Hspb6 (Heat shock protein beta-6), Mus musculus

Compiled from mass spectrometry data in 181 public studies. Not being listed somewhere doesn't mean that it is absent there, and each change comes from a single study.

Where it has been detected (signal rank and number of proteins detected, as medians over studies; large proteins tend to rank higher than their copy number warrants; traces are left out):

- soleus muscle [#69 of 2700 (9 studies, middle half 53 to 210)]
- quadriceps muscle [#120 of 4000 (3 studies, 58 to 460)]
- tibialis anterior muscle [#120 of 1900 (4 studies, 74 to 320)]
- left ventricle [#200 of 4600 (7 studies, 140 to 800)]
- triceps brachii muscle [#150 of 2000 (1 study)]
- gastrocnemius muscle [#190 of 2700 (7 studies, 120 to 1200)]
- right ventricle [#260 of 4800 (4 studies, 210 to 290)]
- heart [#270 of 3400 (38 studies, middle half 200 to 490)]
- muscle-tendon junction [#280 of 3400 (1 study)]
- heart infarct border zone [#270 of 2900 (1 study)]
- skeletal muscle fibers [#200 of 1500 (3 studies, 170 to 630)]
- skeletal muscle [#320 of 3000 (18 studies, middle half 250 to 460)]
- muscle [#390 of 3500 (3 studies, 350 to 660)]
- forepaw [#300 of 1800 (1 study)]
- tendon [#450 of 3600 (1 study)]
- extensor digitorum longus muscle [#530 of 3400 (2 studies, 340 to 730)]
- diaphragm [#750 of 6100 (1 study)]
- rectus femoris muscle [#500 of 2700 (1 study)]
- thoracic aorta [#930 of 7900 (1 study)]
- heart left ventricle [#570 of 2500 (8 studies, middle half 180 to 1100)]
- cardiomyocytes [#500 of 1600 (4 studies, 290 to 920)]
- right atrium [#1000 of 5500 (2 studies, 520 to 1500)]
- aorta [#730 of 2800 (6 studies, 460 to 1200)]
- stomach [#1200 of 7700 (3 studies, 1200 to 1400)]
- flexor digitorum brevis muscle [#580 of 1700 (1 study)]
- prostate [#840 of 3100 (2 studies, 670 to 1000)]
- large intestine [#1400 of 7300 (1 study)]
- colon (Mus musculus with Citrobacter rodentium) [#1200 of 4700 (1 study)]
- brown adipose tissue [#1200 of 3800 (6 studies, 720 to 1800)]
- epididymal white adipose tissue [#1400 of 5300 (2 studies, 1100 to 1800)]
- mIMCD3 cells [#1600 of 5500 (1 study)]
- left atrium [#1500 of 5300 (2 studies, 510 to 2600)]
- intestine [#2000 of 7600 (3 studies, 1600 to 3100)]
- blood plasma [#1200 of 2400 (1 study)]
- superior mesenteric artery [#1200 of 2400 (1 study)]
- cardiac outflow tract [#2000 of 6200 (1 study)]
- primary myoblasts [#2000 of 6000 (1 study)]
- cecum [#1700 of 4200 (1 study)]
- hippocampal slice culture [#1200 of 1800 (1 study)]
- embryonic fibroblasts [#2400 of 6700 (8 studies, middle half 1700 to 3000)]
- adipose tissue [#2400 of 6500 (1 study)]
- pelvis [#2400 of 6100 (1 study)]
- colon [#1900 of 3400 (11 studies, middle half 1400 to 2100)]
- bone marrow [#2400 of 5800 (2 studies, 1200 to 3700)]
- sciatic nerve [#2600 of 6700 (4 studies, 2200 to 3900)]
- lens fiber cells [#1600 of 2300 (1 study)]
- C2C12 myotubes [#2000 of 3600 (1 study)]
- peripheral nerve [#1900 of 2900 (1 study)]
- back skin [#2100 of 3600 (1 study)]
- lung [#2800 of 6300 (8 studies, middle half 1900 to 3400)]
- small intestine [#2800 of 6000 (2 studies, 2300 to 3400)]
- forearm bone [#2900 of 6400 (1 study)]
- NCU10K cells [#2300 of 3600 (1 study)]
- muscle stem cells [#3200 of 6900 (1 study)]
- subcutaneous white adipose tissue [#3300 of 6900 (2 studies, 3100 to 3400)]
- C2C12 cells [#3900 of 7200 (1 study)]
- lung tumor [#3100 of 4400 (1 study)]
- pericytes [#3300 of 5000 (1 study)]
- bone marrow inflammatory monocytes [#4000 of 6700 (1 study)]
- pancreas [#4600 of 7900 (1 study)]

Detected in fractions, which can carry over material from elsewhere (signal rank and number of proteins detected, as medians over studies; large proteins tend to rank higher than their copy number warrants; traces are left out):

- skeletal muscle, cytosol [#69 of 1500 (1 study)]
- skeletal muscle, insoluble fraction [#130 of 1800 (1 study)]
- skeletal muscle, soluble fraction [#170 of 3100 (1 study)]
- triceps brachii muscle, soluble fraction [#120 of 720 (1 study)]
- lung, nuclear extract [#540 of 7400 (1 study)]
- heart, membranes [#470 of 3800 (2 studies, 360 to 580)]
- prostate dorsolateral lobe, extracellular matrix [#340 of 1200 (1 study)]
- heart, decellularized extracellular matrix [#710 of 2600 (1 study)]

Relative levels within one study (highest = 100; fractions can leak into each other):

- left ventricle 100, right ventricle 70, right atrium 22, left atrium 19
- heart 100, skeletal muscle 44, stomach 8, large intestine 7, down to lung 1
- paw skin 100, sciatic nerve 82, dorsal root ganglion 11

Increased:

- colon of adult C57BL/6 mice | DSS-induced colitis vs healthy control | 1.9× (n=2)
- decellularized extracellular matrix of colon from mice | DSS colitis day 80 vs healthy | 2.5× (n=5)
- gastrocnemius muscle of adult male mice | COX10 knockout vs wild type | 2.2× (n=3)
- primary hepatocytes isolated from mouse liver, cultured | Lrrc58 siRNA B vs scramble siRNA | 1.5× (n=5)
- hippocampus of adult male C57BL/6N mice | pilocarpine-induced status epilepticus vs mock treatment, both 24 h after, diazepam given to both | 1.9× (n=4)
- kidney of C57BL/6J mice | 4 weeks vs 1 week of age | 2.2× (n=10)
- mouse kidney medullary (KM) cells | ethanol vs untreated, in wild-type cells | quantified only in WT EtOH (n=3)
- whole lenses of postnatal day 1 C57BL/6J mice vs whole lenses of embryonic day 15.5 C57BL/6J mice | postnatal day 1 vs embryonic day 15.5, wild type | 1.7× (n=3)
- whole lenses of postnatal day 30 C57BL/6J mice vs whole lenses of postnatal day 1 C57BL/6J mice | postnatal day 30 vs postnatal day 1, wild type | 2.3× (n=3)
- primary hepatocytes isolated from liver of adult male C57BL/6NTac mice and 2D-cultured vs liver of adult male C57BL/6NTac mice | 24 h 2D culture of primary hepatocytes vs whole liver | quantified only in Cultured 24 h (n=8)
- visceral white adipose tissue of adult male C57BL/6 mice | high-fat diet vs control diet | 3.3× (n=6)
- visceral white adipose tissue of adult male C57BL/6 mice | high-fat diet in low responders vs control diet | 3.2× (n=6)

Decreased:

- aorta arch of adult male Ldlr-/- mice | high-fat diet vs normal chow diet | 2× (n=5)
- aorta segments of adult male Ldlr-/- mice | angiotensin II infusion vs saline | 2.7× (n=48)
- aorta of Ldlr-deficient mice | high-fat diet vs regular chow diet, 3 months | 2.2× (n=4)
- whole aorta of Srf-floxed mice treated with tamoxifen | smooth muscle Srf knockout vs Cre-negative control | 1.8× (n=6)
- aortic arch of 10-week-old mice (formalin-fixed, paraffin-embedded) | LmnaG609G/G609G progeria (Mmp13+/+) vs wild type | 1.9× (n=5)
- C2C12 mouse myotubes | sorafenib vs DMSO | quantified only in DMSO control (n=3)
- mouse embryonic fibroblasts and early iPSC colonies during reprogramming with Yamanaka factors | CYLD-deficient vs wild-type, day 4 of reprogramming | 3× (n=3)
- immortalized mouse embryonic fibroblasts | Clpp knockout vs control, both with non-targeting siRNA | 1.8× (n=3)
- hearts of 26-day-old Bud23 fl/fl mice | Bud23 knockout (Mck-Cre) vs Cre-negative littermate control | 1.6× (n=3)
- organotypic hippocampal slice cultures from C57BL/6 mouse pups | Sindbis-eGFP vector (72 h) vs PBS injection | 1.6× (n=6)
- organic phase (non-RNA-bound) protein fraction (OOPS) of mouse iKras pancreatic ductal adenocarcinoma cells | Kras G12D induction (doxycycline 24 h) vs uninduced | 1.7× (n=8)
- mouse iKras pancreatic ductal adenocarcinoma cells | Kras G12D induction (doxycycline 24 h) vs uninduced | 1.9× (n=2)
- intestinal epithelial cells isolated from the colon of mice | wild-type Citrobacter rodentium infection vs uninfected | 1.8× (n=2)
- cultured NG2-positive pericytes from mouse skin | siRNA knockdown vs negative control siRNA | 1.5× (n=3)
- right ventricle of mice | Pkp2 conditional knockout vs control | 1.3× (n=5)
- superior mesenteric artery of 14-week-old mice | smooth muscle-specific LRP1 knockout vs wild type | quantified only in wild type (n=4)

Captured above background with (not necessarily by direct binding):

- anti-HA pull-downs from immortalized mouse embryonic fibroblasts | LysoTag lysosome IP vs mock IP, VPS35 D620N | quantified only in D620N lysosome IP (n=6)

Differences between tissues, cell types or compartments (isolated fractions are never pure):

- Mus musculus | distal vs proximal colon epithelium | 1.5× higher (n=4)
- Mus musculus nuclear extract | kidney vs liver, ZT10 | quantified only in Liver ZT10 (n=3)
- heart tissue of mice | left atrium vs left ventricle | 4.7× lower (n=3)
- Mus musculus nuclear extract | lung vs liver, ZT7 | 5.4× higher (n=3)
- heart tissue of mice | right atrium vs right ventricle | 3× lower (n=3)
- myosin-heavy-chain-immunolabeled, laser-microdissected skeletal muscle fibers from soleus and tibialis anterior of wild-type mice | type IIb vs type I fibers | 2.8× lower (n=15)
- myosin-heavy-chain-immunolabeled, laser-microdissected skeletal muscle fibers from soleus and tibialis anterior of wild-type mice | type IIx vs type I fibers | 2.5× lower (n=13)

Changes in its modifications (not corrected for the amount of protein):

- S157 phosphorylation (Q5EBG6): 3T3-L1 adipocytes differentiated in culture from fibroblasts | BCNU and auranofin (2 h) vs untreated, both stimulated with insulin | 2.3× higher (n=4)
- S16 phosphorylation (Q5EBG6): hippocampus of adult male C57BL/6N mice | pilocarpine-induced status epilepticus vs mock treatment, both 24 h after, diazepam given to both | 1.8× higher (n=4)
- S16 phosphorylation (Q5EBG6): muscle bundles of mice | compound 258 (2 h) vs vehicle (2 h) | 6.5× higher (n=5)
- S16 phosphorylation (Q5EBG6): muscle bundles of mice | compound 258 (30 min) vs vehicle (30 min) | 7.2× higher (n=5)